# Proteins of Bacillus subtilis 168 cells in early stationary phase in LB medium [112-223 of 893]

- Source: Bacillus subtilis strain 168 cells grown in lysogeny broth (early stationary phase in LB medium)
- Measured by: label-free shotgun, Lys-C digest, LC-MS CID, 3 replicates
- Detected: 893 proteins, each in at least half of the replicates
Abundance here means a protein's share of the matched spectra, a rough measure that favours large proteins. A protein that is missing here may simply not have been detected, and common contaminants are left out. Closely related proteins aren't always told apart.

Gene name,Description,Amount (%)
J5227_09030,PBP1A family penicillin-binding protein,0.21
A0A0C3JJ41,Bifunctional 3-deoxy-7-phosphoheptulonate synthase/chorismate mutase,0.21
tasA,Peptidase M7,0.21
rplB,Large ribosomal subunit protein uL2,0.21
ftsZ,Cell division protein FtsZ,0.21
melA,Alpha-galactosidase MelA,0.21
rplF,Large ribosomal subunit protein uL6,0.21
valS,Valine--tRNA ligase,0.21
hinT,HIT family protein,0.2
sodA,Superoxide dismutase,0.2
ftsH,ATP-dependent zinc metalloprotease FtsH,0.2
dapA,4-hydroxy-tetrahydrodipicolinate synthase,0.2
argS,Arginine--tRNA ligase,0.2
guaA,GMP synthase [glutamine-hydrolyzing],0.2
rbsA,Ribose ABC transporter ATP-binding protein RbsA,0.2
aspB,Aminotransferase,0.19
glyS,Glycine--tRNA ligase beta subunit,0.19
sdhA,succinate dehydrogenase,0.19
asnS,Asparagine--tRNA ligase,0.19
rpsG,Small ribosomal subunit protein uS7,0.19
carA,Carbamoyl phosphate synthase small chain,0.19
tyrS,Tyrosine--tRNA ligase,0.19
B4122_2437,GatB/YqeY domain-containing protein,0.19
J5227_04845,Iron-hydroxamate ABC transporter substrate-binding protein,0.19
B4122_4932,Quinol oxidase subunit 2,0.19
gatA,Glutamyl-tRNA(Gln) amidotransferase subunit A,0.19
J5227_12160,isochorismatase,0.19
oppA,Peptide ABC transporter substrate-binding protein,0.19
J5227_08650,D-3-phosphoglycerate dehydrogenase,0.19
yceH,Toxic anion resistance protein,0.19
fumC,Fumarate hydratase class II,0.18
SC09_Contig25orf00160,"Alpha,alpha-phosphotrehalase",0.18
SC09_contig4orf01144,Glutamate dehydrogenase,0.18
iolC,5-dehydro-2-deoxygluconokinase,0.18
salA,Iron-sulfur cluster carrier protein,0.18
nusA,Transcription termination/antitermination protein NusA,0.18
glpK,Glycerol kinase,0.18
iolA,Malonate-semialdehyde dehydrogenase,0.18
speE,Polyamine aminopropyltransferase,0.18
yjlC,DUF1641 domain-containing protein,0.18
maeB,NADP-dependent malic enzyme,0.18
B4122_0297,Nitroreductase family protein,0.18
secA,Protein translocase subunit SecA,0.18
rplE,Large ribosomal subunit protein uL5,0.18
gudB,Glutamate dehydrogenase,0.17
fsa,Probable transaldolase,0.17
pyrC,Dihydroorotase,0.17
pepT,Peptidase T,0.17
azoR,FMN dependent NADH:quinone oxidoreductase,0.17
proS,Proline--tRNA ligase,0.17
metE,5-methyltetrahydropteroyltriglutamate--homocysteine methyltransferase,0.17
efeM,Iron uptake system lipoprotein EfeM,0.17
metG,Methionine--tRNA ligase,0.17
ykaA,DUF47 domain-containing protein,0.17
rnjA,Ribonuclease J,0.16
rplI,Large ribosomal subunit protein bL9,0.16
alaS,Alanine--tRNA ligase,0.16
B4122_3004,Dihydrolipoyl dehydrogenase,0.16
cpdG,YjcG family protein,0.16
SC09_Contig25orf00806,Surfactin synthetase,0.16
prsA,Foldase protein PrsA,0.16
J5227_21330,Iron-siderophore ABC transporter substrate-binding protein,0.16
yoxD,3-ketoacyl-ACP reductase,0.16
divIVA,Cell division initiation protein DivIVA,0.16
B4122_3587,Citrate synthase,0.16
B4122_4298,Glyceraldehyde-3-phosphate ketol-isomerase,0.16
J5227_11860,Iron-containing alcohol dehydrogenase,0.16
rplK,Large ribosomal subunit protein uL11,0.16
SC09_Contig28orf00361,Nucleoid-associated protein SC09_Contig28orf00361,0.16
pdxS,Pyridoxal 5'-phosphate synthase subunit PdxS,0.16
rpsH,Small ribosomal subunit protein uS8,0.16
aspS,Aspartate--tRNA(Asp/Asn) ligase,0.15
ddl,D-alanine--D-alanine ligase,0.15
feuA,Iron ABC transporter substrate-binding protein FeuA,0.15
accC,Biotin carboxylase,0.15
rpsD,Small ribosomal subunit protein uS4,0.15
SC09_Contig19orf00302,Heme-based aerotactic transducer,0.15
ypwA,Carboxypeptidase,0.15
lutB,Lactate utilization protein B,0.15
pfkA,6-phosphofructokinase,0.15
yqiS,Phosphate butyryltransferase,0.15
cshA,DEAD-box ATP-dependent RNA helicase CshA,0.15
SC09_Contig24orf00610,Dihydrolipoyl dehydrogenase,0.15
yheA,UPF0342 protein B4122_0482,0.15
lutA,Lactate utilization protein A,0.15
B4122_3308,isochorismate synthase,0.15
ydbP,Thioredoxin,0.15
rplT,50S ribosomal protein L20,0.15
frr,Ribosome-recycling factor,0.14
ywtE,5-amino-6-(5-phospho-D-ribitylamino)uracil phosphatase YwtE,0.14
cmk,Cytidylate kinase,0.14
glpD,Glycerol-3-phosphate dehydrogenase,0.14
degU,Two component response regulater,0.14
rocF,Arginase,0.14
lon,Lon protease,0.14
rpsQ,Small ribosomal subunit protein uS17,0.14
lepA,Translation elongation factor 4,0.14
lctE,L-lactate dehydrogenase,0.14
yukE,ESAT-6-like protein,0.14
atpF,ATP synthase subunit b,0.14
A0A063XGA7,(Fe-S)-binding protein,0.14
murC,UDP-N-acetylmuramate--L-alanine ligase,0.14
atpD,ATP synthase subunit beta,0.14
gcvH,Glycine cleavage system H protein,0.14
metK,S-adenosylmethionine synthase,0.14
B4122_4805,D-ribose pyranase,0.14
pdxK,Bifunctional hydroxymethylpyrimidine kinase/phosphomethylpyrimidine kinase,0.14
ychF,Ribosome-binding ATPase YchF,0.14
prs,Ribose-phosphate pyrophosphokinase,0.14
ydjE,Carbohydrate kinase,0.14
gcvT,Aminomethyltransferase,0.14
SC09_Contig19orf01124,3-oxoacyl-[acyl-carrier-protein] reductase,0.14